Mus musculus Lathosterol oxidase (Sc5d) [O88822]

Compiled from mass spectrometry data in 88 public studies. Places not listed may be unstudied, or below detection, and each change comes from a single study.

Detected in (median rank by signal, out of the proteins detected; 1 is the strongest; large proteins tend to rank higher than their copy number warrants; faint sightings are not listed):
quadriceps muscle  #1000 of 4000 (1 study)
subcutaneous adipose tissue  #2000 of 8700 (1 study)
visceral adipose tissue  #2100 of 8700 (1 study)
ML-1 cells  #2400 of 7100 (1 study)
pancreatic cancer organoids  #2100 of 5100 (1 study)
liver  #2600 of 5700 (39 studies, middle half 2100 to 3200)
spinal cord stem cell cultures  #2500 of 4900 (1 study)
kidney  #3900 of 11000 (1 study)
hepatocytes  #3200 of 7100 (2 studies, 2200 to 4200)
intestine  #2600 of 4500 (1 study)
colon epithelial cells  #3400 of 7300 (2 studies, 2900 to 3800)
intestinal organoids  #2700 of 4600 (1 study)
bone marrow-derived macrophages  #3400 of 6200 (2 studies, 3000 to 3700)
brown adipose tissue  #3600 of 7000 (2 studies, 3500 to 3700)
pancreatic epithelial cells  #3400 of 5400 (1 study)
T cells  #4100 of 7400 (1 study)
CD8+ T cells  #3900 of 6700 (3 studies, 3200 to 3900)
epididymal white adipose tissue  #3900 of 6700 (2 studies, 3300 to 4600)
lymph node T cells  #4100 of 7000 (1 study)
Th17 cells  #3900 of 6000 (1 study)
BV-2 cells  #4300 of 7100 (2 studies, 3300 to 5400)
B16-F10 cells  #4500 of 7400 (1 study)
cytotoxic T cells  #4100 of 6000 (1 study)
embryonic fibroblasts  #4900 of 8000 (4 studies, 3800 to 5800)
pancreas  #5000 of 7900 (1 study)
primary neurons  #5400 of 9200 (1 study)
CD4+ T cells  #5100 of 7500 (2 studies, 4900 to 5300)
IMG microglial cells  #5400 of 8300 (1 study)
fibroblasts  #5400 of 7900 (1 study)
thalamus  #5700 of 8800 (1 study)
brain  #5800 of 8900 (2 studies, 5400 to 6300)
dorsal root ganglion  #5900 of 8800 (2 studies, 5200 to 6500)

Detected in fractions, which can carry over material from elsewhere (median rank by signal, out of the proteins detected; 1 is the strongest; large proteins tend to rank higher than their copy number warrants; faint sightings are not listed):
liver, nuclear extract  #1400 of 6500 (1 study)

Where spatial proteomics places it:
endoplasmic reticulum and golgi apparatus  E14TG2a cells

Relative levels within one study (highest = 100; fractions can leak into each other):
liver 100, kidney 24, brain 21

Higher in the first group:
anti-CD40 (40 h) vs naive, in B cells purified from lymph nodes of adult C57BL/6 mice: quantified only in CD40 (n=3)
anti-IgM (40 h) vs naive, in B cells purified from lymph nodes of adult C57BL/6 mice: quantified only in IgM (n=3)
anti-IgM + anti-CD40 (40 h) vs naive, in B cells purified from lymph nodes of adult C57BL/6 mice: quantified only in IgM + CD40 (n=3)
anti-IgM + anti-CD40 + IL-4 (40 h) vs naive, in B cells purified from lymph nodes of adult C57BL/6 mice: quantified only in IgM + CD40 + IL-4 (n=3)
anti-IgM + IL-4 (40 h) vs naive, in B cells purified from lymph nodes of adult C57BL/6 mice: quantified only in IgM + IL-4 (n=3)
methyl beta-cyclodextrin (24 h) vs vehicle, in membrane fraction of bone marrow cells from INR leukemic mice cultured ex vivo: 1.9× (n=3)
Compound 27 Elovl1 inhibitor (7 days) vs vehicle, in membrane fraction of bone marrow cells from INR leukemic mice co-cultured with bone marrow endothelial cells: 1.6× (n=3)
CD3/CD28 stimulation for 48 h vs not stimulated, Foxk1 knockout, in CD8+ T cells from wild-type mice: quantified only in KO 48 h (n=4)
wild-type C. rodentium-attached cells (6 dpi) vs uninfected, in EpCAM+ colonic epithelial cells sorted from distal colon of C57BL/6 mice: 1.4× (n=3)
CRM12 C. rodentium-attached cells (6 dpi) vs uninfected, in EpCAM+ colonic epithelial cells sorted from distal colon of C57BL/6 mice: 1.4× (n=3)
CYLD-deficient vs wild-type, day 3 of reprogramming, in mouse embryonic fibroblasts and early iPSC colonies during reprogramming with Yamanaka factors: 1.6× (n=3)
wild-type Citrobacter rodentium infection vs uninfected, in intestinal epithelial cells isolated from the colon of mice: 1.4× (n=2)
Foxn1 overexpression vs GFP control, both in normoxia, in cultured mouse keratinocytes co-cultured with dermal fibroblasts: 1.8×
Foxn1 overexpression vs GFP control, both in hypoxia, in cultured mouse keratinocytes co-cultured with dermal fibroblasts: 1.9×
4 weeks vs 1 week of age, in liver of C57BL/6J mice: 2.3× (n=10)
450 mOsm/l medium vs 350 mOsm/l control, both at 37 °C, in quiescent primary lung fibroblasts from mice, grown to confluence in culture: 2× (n=2)
anoxia vs normoxia, both in soft collagen matrix, in NIH 3T3 mouse fibroblasts embedded in 3D collagen type I matrices: 2.7× (n=3)
cerulein-induced acute pancreatitis vs sham, in pancreas of mice: 1.5× (n=6)
imiquimod with vehicle gel vs vehicle gel only, in back skin of adult mice: 1.7× (n=6)
cold (5 °C) vs thermoneutral (30 °C), 3 weeks, in subcutaneous white adipose tissue of male C57BL/6J mice: 1.8× (n=5)

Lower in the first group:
MYCi361 vs untreated, both activated, in primary B cells from mouse lymph nodes: 2× (n=3)
24 h starvation vs untreated, in cultured Kras-driven mouse cancer cells (PMXS vector control line): 1.5× (n=3)
Lonp1 siRNA knockdown (48 h) vs non-targeting siRNA, in immortalized mouse embryonic fibroblasts: quantified only in control (n=3)
Clpp knockout plus Lonp1 knockdown vs control, in immortalized mouse embryonic fibroblasts: quantified only in control (n=3)
CDAHFD vs regular chow, in liver of mice: 1.9× (n=6)
2% cholesterol vs none, both Coasy ASO on CDAHFD, in liver of mice: 1.8× (n=6)
liver-specific Lonp1 knockout vs wild type, in liver of mice: 1.9× (n=3)
cold (5 °C) vs thermoneutral (30 °C), 3 weeks, in liver of male C57BL/6J mice: 1.6× (n=8)
C26 tumour-bearing cachexia vs PBS control, both vehicle-treated, in liver of adult male CD2F1 mice: 2.1× (n=4)
32 °C vs 37 °C, both in 350 mOsm/l medium, in quiescent primary lung fibroblasts from mice, grown to confluence in culture: 1.8× (n=2)
cligosiban vs vehicle gel, both with imiquimod, in back skin of adult mice: 1.6× (n=6)

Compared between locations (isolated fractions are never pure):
kidney vs liver, ZT4, in Mus musculus nuclear extract: 19× lower (n=3)
kidney vs liver, ZT7, in Mus musculus nuclear extract: 23× lower (n=3)
kidney vs liver, ZT10, in Mus musculus nuclear extract: 14× lower (n=3)
liver vs brain, in Mus musculus: 4.7× higher (n=2)
lung vs liver, ZT7, in Mus musculus nuclear extract: 21× lower (n=3)
lung vs liver, ZT10, in Mus musculus nuclear extract: 18× lower (n=3)